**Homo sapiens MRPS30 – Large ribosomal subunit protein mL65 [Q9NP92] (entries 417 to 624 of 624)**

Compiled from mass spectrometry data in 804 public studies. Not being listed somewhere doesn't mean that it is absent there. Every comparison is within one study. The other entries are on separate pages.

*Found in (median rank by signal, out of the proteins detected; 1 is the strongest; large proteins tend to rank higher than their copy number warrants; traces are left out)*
• RPTEC/TERT1 cells; no. 2700 of 4000 (1 study)
• T-ALL cells; no. 3700 of 7500 (1 study)
• hTERT RPE-1 cells; no. 3800 of 7800 (2 studies, 3500 to 4100)
• colon cancer cells; no. 3400 of 6100 (1 study)
• monocyte-derived mature dendritic cells (Homo sapiens with Human alphaherpesvirus 2); no. 2700 of 3800 (1 study)
• intestinal organoid monolayers (Homo sapiens with microbial community); no. 3400 of 6300 (1 study)
• esophagus; no. 3000 of 4700 (2 studies, 2300 to 3600)
• NIH:OVCAR-3 cells; no. 3000 of 4900 (1 study)
• iPS cells; no. 2800 of 4300 (3 studies, 2000 to 4000)
• IGROV1 cells; no. 3100 of 5200 (1 study)
• SaOS-2 cells; no. 3200 of 5400 (2 studies, 1800 to 4600)
• monocyte-derived mature dendritic cells; no. 2700 of 3800 (1 study)
• liver; no. 3200 of 5300 (9 studies, middle half 2800 to 4100)
• PL-21 cells; no. 3300 of 5700 (1 study)
• skin-derived mast cells; no. 2800 of 4100 (1 study)
• cancer-associated fibroblasts; no. 3600 of 6700 (2 studies, 3300 to 3800)
• ARPE-19 cells; no. 4000 of 8300 (1 study)
• AC16 cells; no. 3500 of 6500 (2 studies, 3100 to 4000)
• coronary artery endothelial cells; no. 3000 of 4800 (1 study)
• NALM-6 cells; no. 4000 of 8100 (1 study)
• DKFZ-BT66 cells; no. 3400 of 5700 (1 study)
• nasal epithelium ALI culture; no. 2900 of 4300 (1 study)
• occipital artery; no. 2900 of 4200 (1 study)
• oral squamous cell carcinoma; no. 3000 of 4600 (1 study)
• PC-3 cells; no. 3800 of 7200 (6 studies, 2200 to 4100)
• prefrontal cortex; no. 4100 of 8500 (1 study)
• synovial fibroblasts; no. 3500 of 6000 (1 study)
• KMS-34 cells; no. 3100 of 4700 (1 study)
• medulloblastoma; no. 4000 of 7700 (2 studies, 3700 to 4200)
• PNT1A cells; no. 3300 of 5300 (1 study)
• nasal epithelium ALI culture (Homo sapiens with Severe acute respiratory syndrome coronavirus 2); no. 3000 of 4300 (1 study)
• fibroblasts (Homo sapiens with human cytomegalovirus); no. 3700 of 6600 (1 study)
• trophectoderm-like cells; no. 4200 of 8600 (1 study)
• LM3 cells; no. 3300 of 5300 (1 study)
• CD34+ hematopoietic stem/progenitor cells; no. 3800 of 7000 (1 study)
• THP-1 macrophages (Homo sapiens with Vaccinia virus); no. 3900 of 7200 (1 study)
• DKFZ-BT40 cells; no. 3500 of 5600 (1 study)
• BT-549 cells; no. 3900 of 7200 (2 studies, 3700 to 4100)
• midbrain organoids; no. 3700 of 6300 (1 study)
• VL-17A cells; no. 3600 of 6100 (1 study)
• transplanted colon organoids; no. 3200 of 4700 (1 study)
• OCI-Ly1 cells; no. 4100 of 7900 (1 study)
• adrenal gland; no. 3900 of 6900 (2 studies, 3500 to 4300)
• Capan-2 cells; no. 3300 of 4900 (1 study)
• osteoblasts; no. 3900 of 7100 (1 study)
• QBI-293 cells; no. 3900 of 7000 (1 study)
• HFF-1 cells; no. 4000 of 7200 (2 studies, 2900 to 5100)
• RCC4 cells; no. 3800 of 6300 (1 study)
• anterior lens capsule; no. 3600 of 5500 (1 study)
• embryoid bodies; no. 4100 of 7200 (1 study)
• KBM-7 cells; no. 4200 of 7500 (1 study)
• thoracic aorta; no. 4000 of 6800 (1 study)
• A549 cells (Homo sapiens with Simian adenovirus Y25 with Severe acute respiratory syndrome coronavirus 2); no. 3900 of 6400 (1 study)
• CaOV3 cells; no. 3500 of 5000 (1 study)
• pelvis; no. 3600 of 5400 (1 study)
• MOLT-4 cells; no. 3600 of 5600 (2 studies, 3400 to 3900)
• LX-2 cells; no. 4200 of 7300 (2 studies, 3900 to 4500)
• brain; no. 3600 of 5500 (2 studies, 3200 to 4100)
• lung; no. 4900 of 9800 (2 studies, 4100 to 5700)
• placenta barrier model; no. 4200 of 7000 (1 study)
• iPSC-derived astrocytes (Homo sapiens with JC polyomavirus); no. 4300 of 7600 (1 study)
• GP2d cells; no. 3900 of 6200 (1 study)
• hippocampus; no. 3700 of 5300 (1 study)
• breast; no. 3900 of 5900 (1 study)
• luminal progenitor cells; no. 3900 of 5800 (1 study)
• blastocyst; no. 3800 of 5800 (1 study)
• BJ-5ta cells; no. 4100 of 6400 (1 study)
• pluripotent stem cells; no. 3800 of 5600 (1 study)
• synovial membrane; no. 4300 of 7000 (1 study)
• skin organoid epidermis; no. 4300 of 7100 (1 study)
• pancreatic tumor; no. 4700 of 8200 (2 studies, 4500 to 4800)
• umbilical vein endothelial cells; no. 4000 of 5900 (3 studies, 3100 to 4000)
• foreskin fibroblasts; no. 4500 of 7200 (1 study)
• liver spheroids; no. 4100 of 5900 (1 study)
• articular chondrocytes; no. 4600 of 7200 (1 study)
• pancreas; no. 4300 of 6200 (1 study)
• melanoma cells; no. 4800 of 7400 (1 study)
• NCI-H1568 cells; no. 4900 of 7200 (1 study)
• fibroblasts (Homo sapiens with Murine respirovirus); no. 4900 of 7300 (1 study)
• hippocampal graft (Homo sapiens with Mus musculus); no. 5100 of 7600 (1 study)
• iPSC-derived dopaminergic neurons; no. 5700 of 8800 (1 study)

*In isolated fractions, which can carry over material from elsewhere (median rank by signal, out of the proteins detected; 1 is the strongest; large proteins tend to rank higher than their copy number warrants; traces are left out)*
• HEK293T cells, mitoribosomes; no. 9 of 580 (1 study)
• HEK293 cells, polysome fractions 9-10; no. 250 of 2900 (1 study)
• SH-SY5Y cells, mitochondria; no. 270 of 3000 (1 study)
• melanoma cells, 40S ribosomal subunits; no. 120 of 460 (1 study)
• MCF-12F cells, mitochondria; no. 250 of 2100 (1 study)
• mammary epithelial cells, ribosomes; no. 170 of 880 (1 study)
• HCT116 cells, mitochondria; no. 290 of 1900 (2 studies, 210 to 380)
• T47D cells, mitochondria; no. 310 of 2100 (1 study)
• MDA-MB-231 cells, mitochondria; no. 320 of 2100 (1 study)
• HEK293T cells, mitochondria; no. 400 of 2800 (3 studies, 360 to 450)
• U2OS cells, mitochondria; no. 440 of 2100 (1 study)
• U2OS cells, mitochondria-enriched membranes; no. 630 of 3900 (1 study)
• K562 cells, mitochondria; no. 590 of 3100 (1 study)
• HEK293 cells, mitochondria; no. 580 of 2900 (7 studies, 380 to 1400)
• AMO-1 cells, cell surface; no. 670 of 3400 (1 study)
• HEK293 cells, polysome fractions 11-20; no. 550 of 2300 (1 study)
• induced pluripotent stem cells, mitochondria-enriched membranes; no. 680 of 3300 (1 study)
• MDA-MB-231 cells, membranes; no. 780 of 4300 (1 study)
• umbilical vein endothelial cells, mitochondria; no. 660 of 2900 (1 study)
• HAP1 cells, mitochondria; no. 660 of 2700 (1 study)
• Jurkat cells, nucleus; no. 570 of 1900 (1 study)
• SHEP21N cells, membranes; no. 780 of 3200 (1 study)
• HEK293F cells, microsomes; no. 820 of 3500 (1 study)
• MM.1S cells, cell surface; no. 780 of 2900 (1 study)
• fibroblasts, mitochondria-enriched membranes; no. 860 of 3100 (1 study)
• angular gyrus, sarkosyl-insoluble fraction; no. 1000 of 4000 (1 study)
• U2OS cells, mitochondrial membranes; no. 960 of 3600 (1 study)
• HCT116 cells, nucleus; no. 1200 of 4700 (1 study)
• fibroblasts, organelles; no. 1900 of 6700 (1 study)
• glioblastoma cells, mitochondria-associated membranes; no. 2100 of 7500 (1 study)

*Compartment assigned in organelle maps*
• mitochondrion; U2OS cells, Flp-In 293 cells, MRC-5 cells, fibroblasts, liver, HEK293 cells, SGBS adipocytes, THP-1 cells, iNeurons, A549 cells

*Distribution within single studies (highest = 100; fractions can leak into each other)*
• HCC2157 cells 100, MDA-MB-231 cells 82, MDA-MB-453 cells 73, HCC1599 cells 71, down to HCC1937 cells 56
• BV-173 cells cell surface 100, BEL-1 cells cell surface 90, REH cells cell surface 58, EBV B lymphoblastoid cells cell surface 53, down to SUP-B15 cells cell surface 38
• HL-60 cells 100, PLB-985 cells 55, NB4 cells 46, MV4-11 cells 42, down to PL-21 cells 19
• SU.86.86 cells 100, KYSE-270 cells 99, TT cells 77, COR-L24 cells 27
• CAL-33 cells 100, HEK293T cells 95, SK-N-AS cells 68, Jurkat cells 49
• HepG2 cells 100, HuH-1 cells 76, HuH-6 cells 64, HLE cells 62, down to PH5CH hepatocytes 42
• HPAC cells 100, MIA PaCa-2 cells 71, PANC-1 cells 48, AsPC-1 cells 36, down to Panc 10.05 cells 31
• HepG2 cells 100, HuH-1 cells 76, Huh-6 cells 65, HLE cells 62, down to PH5CH cells 42
• fractions of MDA-MB-231 cells: motile vesicles 100, blebbisomes 56, large extracellular vesicles 17, small extracellular vesicles 2

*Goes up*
• human 22Rv1 prostate cancer cells vs human RWPE-1 benign prostate epithelial cells | 22Rv1 prostate cancer cells vs benign RWPE-1 cells, both in MEM | 1.8-fold (n=3)
• primary B cells isolated from human peripheral blood and cultured | EBV infection (4 days) vs uninfected | 1.5-fold (n=3)
• primary B cells isolated from human peripheral blood and cultured | EBV infection (7 days) vs uninfected | 1.5-fold (n=3)
• primary B cells isolated from human peripheral blood and cultured | EBV infection (28 days) vs uninfected | 1.5-fold (n=3)
• human neocortex-derived neuroepithelial stem cell cultures | 60 days of differentiation vs undifferentiated stem cells | 1.5-fold (n=3)
• human neocortex-derived neuroepithelial stem cell cultures | 90 days of differentiation vs undifferentiated stem cells | 1.6-fold (n=3)
• adipocytes differentiated in culture from stromal vascular fraction cells of human subcutaneous adipose tissue | rosiglitazone vs solvent control | 2-fold (n=7)
• human HCT116 colorectal cancer cells | BRG1 knockout after 8 months vs early time point | 1.4-fold (n=2)
• human HMC3 microglial cells | narciclasine (24 h) vs DMSO | 1.5-fold (n=3)
• human HMC3 microglial cells | Torin2 (24 h) vs DMSO | 1.5-fold (n=3)
• NP-40-insoluble fraction of human IMR90 lung fibroblasts | replicative senescent vs proliferative | 1.5-fold (n=4)
• human induced pluripotent stem cells 201B7 vs human dermal fibroblasts HDF1388 in culture | iPSC 201B7 vs parental dermal fibroblasts | 1.6-fold (n=3)
• human iPSC-derived cardiomyocytes | day 60 vs day 5 of maturation, wild type | 1.9-fold (n=3)
• human NGN3-inducible iPSC-derived neurons (NGN3m line) differentiated in culture | day 5 vs day 0 of doxycycline-induced NGN3 differentiation | 1.8-fold (n=3)
• human Ff-I01 iPSCs differentiated into hepatocyte-like cells in 2D culture | day 17 of differentiation vs day 0 iPSCs | 1.7-fold (n=2)
• liver tissue from patients with hepatocellular carcinoma | hepatocellular carcinoma tumor vs adjacent non-tumor tissue | 3-fold (n=124)
• liver tissue of hepatocellular carcinoma patients | hepatocellular carcinoma tumor vs matched adjacent non-tumor tissue | 2-fold (n=8)
• formalin-fixed paraffin-embedded liver tissue from patients with hepatocellular carcinoma | lymphocyte-rich hepatocellular carcinoma vs adjacent normal tissue | 2.1-fold (n=13)
• immune cell-depleted cell pellets (tumor, hepatocyte and stromal cells) from liver tissue of patients with hepatocellular carcinoma | hepatocellular carcinoma tumor vs adjacent non-tumorous liver | 3.4-fold (n=29)
• human LNCaP prostate cancer cells grown as 3D organoids in matrix | apalutamide-resistant vs parental | 1.6-fold (n=4)
• human LNCaP prostate cancer cells vs human RWPE-1 benign prostate epithelial cells | LNCaP prostate cancer cells vs benign RWPE-1 cells, both in MEM | 1.9-fold (n=3)
• human SW620 colorectal adenocarcinoma cells vs human SW480 colorectal adenocarcinoma cells | SW620 vs SW480 cells | 1.4-fold (n=3)
• human THP-1 cells | Semliki Forest virus infection vs mock | 1.7-fold (n=4)
• PMA-differentiated human THP-1 macrophages stimulated with LPS and IFNγ for 3 h | 2-bromopalmitate vs DMSO vehicle | 1.7-fold (n=3)

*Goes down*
• human 22Rv1 prostate cancer cells | PeS-9 (4 µM, 48 h) vs DMSO vehicle | 5.3-fold (n=3)
• human A549 lung carcinoma cells | PRDX6 knockdown vs control siRNA | quantified only in Control (n=3)
• differentiated polarized monolayers of human ARPE-19 cells | LPS (24 h) vs untreated | 2.4-fold (n=3)
• human BxPC-3 pancreatic ductal adenocarcinoma cells | RS-35d (20 µM, 24 h) vs DMSO vehicle | 5.6-fold (n=3)
• cultured human cancer cells | IMT1 (24 h) vs untreated | 2.8-fold (n=5)
• cultured human cancer cells | IMT1 (48 h) vs untreated | 2.6-fold (n=5)
• cultured human cancer cells | IMT1 (96 h) vs untreated | 3.3-fold (n=5)
• human cerebral organoids derived from stem cells | day 25 vs day 0 of differentiation | 1.3-fold (n=4)
• human cerebral organoids derived from stem cells | day 43 vs day 0 of differentiation | 1.7-fold (n=4)
• human cerebral organoids derived from stem cells | day 70 vs day 0 of differentiation | 2.4-fold (n=4)
• human cerebral organoids derived from stem cells | day 120 vs day 0 of differentiation | 3.1-fold (n=4)
• human neural stem cells differentiated in culture for 14 days vs human neural stem cells in culture | 14 days of differentiation (PBS) vs undifferentiated | 1.7-fold (n=3)
• human EW-3 Ewing sarcoma cells with doxycycline-inducible EWSR1-ERG shRNA | doxycycline-induced EWSR1-ERG knockdown vs untreated | 1.5-fold (n=3)
• human HCT116 colon cancer cells | 20 µM berberine vs DMSO control | 3.6-fold (n=3, technical repeats)
• human HCT116 colon cancer cells | 40 µM berberine vs DMSO control | quantified only in control (n=3, technical repeats)
• mitochondria isolated from human HEK293 cells | GTPBP8 knockout vs wild type | 4.2-fold (n=3)
• human HEK293 cells | MFN2 knockout vs wild type | 1.7-fold (n=5)
• human HEK293 cells | COX6B1 knockout vs wild type | 2.2-fold (n=3)
• human HEK293 cells | ATP5F1B knockout vs wild type | 2.2-fold (n=3)
• human HEK293 cells | SDHA knockout vs control | 1.6-fold (n=3)
• human HEK cells with inducible His-tagged SPG7 | doxycycline-induced SPG7 E409Q vs uninduced (DMSO) | 2.5-fold (n=5)
• human HEK293T cells | chronic heat stress 39 °C for 1 day vs 37 °C, wild type | 1.7-fold (n=3)
• human HEK293T cells | chronic heat stress 39 °C for 4 days vs 37 °C, Hsp90α knockout | 2-fold (n=3)
• human HEK293T cells | chronic heat stress 39 °C for 4 days vs 37 °C, Hsp90β knockout | 1.6-fold (n=3)
• hepatic progenitor cells (day 9 of differentiation) derived from human embryonic stem cells | HNF4A DNA-binding domain deletion vs wild type, at day 9 | 1.6-fold (n=4)
• immature hepatocytes (day 16 of differentiation) derived from human embryonic stem cells | HNF4A DNA-binding domain deletion vs wild type, at day 16 | 1.6-fold (n=4)
• human HT-1080 fibrosarcoma cells | elesclomol with CuCl2 vs vehicle (DMSO) | 1.4-fold (n=3)
• human imBMEP-A immortalized bone marrow erythroid progenitor cells | day 7 vs day 0 of differentiation | 2.9-fold (n=8)
• proliferative early-passage human IMR90 lung fibroblasts | hydrogen peroxide (2 h, lysed 24 h later) vs untreated | 2.4-fold (n=3)
• H9 human embryonic stem cells differentiating into induced neurons by NGN2 induction | day 1 vs day 0 of neuronal differentiation | 1.3-fold (n=2)
• H9 human embryonic stem cells differentiating into induced neurons by NGN2 induction | day 12 vs day 0 of neuronal differentiation | 1.4-fold (n=2)
• decellularized extracellular matrix deposited by iPSC-derived cardiac fibroblasts | pro-fibrotic conditions (no bFGF, higher seeding density) vs control (bFGF) | 1.9-fold (n=3)
• human KOLF2.1J iPSCs differentiated into neurons in culture | day 28 of neuronal differentiation vs undifferentiated iPSCs | 1.7-fold (n=5)
• human LNCaP prostate cancer cells | GC7 vs untreated | 4.2-fold (n=3)
• human LUHMES cells differentiated towards neurons in culture | day 15 of differentiation vs day 0, wild type | 1.7-fold (n=3)
• human MDA-MB-231 triple-negative breast cancer cells | TR-57 (150 nM, 48 h) vs DMSO vehicle | 2.5-fold (n=11)
• human MDA-MB-435 cells | CPYPP (10 µM, 24 h) vs untreated | 1.6-fold (n=2)
• human MO3.13 oligodendroglial cell line | PMA vs untreated | 1.5-fold (n=3)
• human PC3 cells | compound T (48 h) vs DMSO | 1.6-fold (n=3)
• in vitro differentiated human SGBS adipocytes | 10 µM TBBPA vs DMSO (8 days) | 2.9-fold (n=4)
• human SH-SY5Y neuroblastoma cells | retinoic acid (7 days) vs vehicle | 2.2-fold (n=3)
• human U1 promonocytic cells latently infected with HIV-1 | DON vs untreated | 1.4-fold (n=3)
• human U1 promonocytic cells latently infected with HIV-1 | DON plus prostratin vs untreated | 1.4-fold (n=3)

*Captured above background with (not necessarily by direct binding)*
• BioID streptavidin pull-downs of BirA*-ARGLU1 from human Flp-In T-REx 293 cells vs streptavidin pull-downs of BirA* control from human Flp-In T-REx 293 cells | BirA*-ARGLU1 pull-down vs BirA* alone, both vehicle-treated | 50-fold (n=2)
• immunoprecipitates from cytoplasmic extracts of human HCT116 cells | hnRNP U immunoprecipitation vs control IgG | quantified only in hnRNP U IP (n=4)
• streptavidin pull-downs of biotinylated proteins from mitochondria of human HEK293 Flp-In T-REx cells expressing BirA* fusions | GTPBP8-BirA* vs mitochondrial targeting sequence-BirA* control | 7-fold (n=3)
• streptavidin pull-downs of biotinylated proteins from mitochondria of human HEK293 Flp-In T-REx cells expressing BirA* fusions | GTPBP8 S124A-BirA* vs mitochondrial targeting sequence-BirA* control | 4.8-fold (n=3)
• streptavidin pull-downs of biotin-labelled proteins from human HEK293 cells expressing mitochondrial matrix-targeted APEX2 | MTS-APEX2 labelling pull-down vs negative control | 32-fold (n=3)
• pull-downs with recombinant AMP-Rlig1 from lysates of human HEK293 Rlig1-knockout cells vs pull-downs with beads alone from lysates of human HEK293 Rlig1-knockout cells | AMP-Rlig1 pull-down vs bead control, menadione-treated cells | 5.2-fold (n=3)
• anti-FLAG pull-downs from mitochondria of human HEK293T Flp-In T-REx cells | GTPBP5::FLAG pull-down vs control HEK293T FLAG pull-down | 12-fold (n=2)
• Strep-Tactin pull-downs from human HEK293T cell lysate | H1.2 pull-down vs empty beads | 400-fold (n=3)
• Strep-tag pull-downs from human HEK293T cell lysate with recombinant H1.2 bait vs Strep-tag pull-downs from human HEK293T cell lysate with no bait protein | H1.2 pull-down vs beads only | 83-fold (n=3)
• anti-HA pull-downs from human Huh7.5 hepatoma cells | HA-tagged IGF2BP2 pull-down vs empty-vector control pull-down, mock-infected | quantified only in IGF2BP2 mock (n=5)
• anti-HA pull-downs from human Huh7.5 hepatoma cells | HA-tagged IGF2BP2 pull-down vs empty-vector control pull-down, Zika virus-infected | quantified only in IGF2BP2 ZIKV (n=5)
• RNA-binding protein pull-downs from human Jurkat T cells co-incubated with EVs from RBE cells | EV RNA-tagged pull-down vs control, 5 h co-incubation | quantified only in EV RNA 5 h (n=3)

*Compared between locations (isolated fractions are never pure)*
• Homo sapiens HEK293F cells | nuclear fraction vs cytoplasmic fraction | 1.7-fold higher (n=4)
• human HEK293T cells expressing cleavable epitope-tagged SEC61b | microsomes vs cell lysate | 1.8-fold lower (n=3)
• Homo sapiens | HepG2 cells vs PH5CH hepatocytes | 2.3-fold higher (n=3)
• Homo sapiens | hiPS cells vs HEK293 cells, both carrying inducible KRAB-dCas9 | 1.7-fold lower (n=3)
• Homo sapiens | KURAMOCHI vs CAOV3 cells | 1.5-fold higher (n=6)
• extracellular vesicles from human MDA-MB-231 breast cancer cells | MoVes vs small EVs | 44-fold higher (n=3)
• Homo sapiens | SCC-25 cells vs HSC-6 cells | 1.5-fold lower (n=3)

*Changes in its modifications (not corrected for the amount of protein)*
• K305 acetylation (Q9NP92): human HAP1 cells | HDAC3 knockout with catalytically inactive HDAC3 vs wild type | 1.5-fold higher (n=3)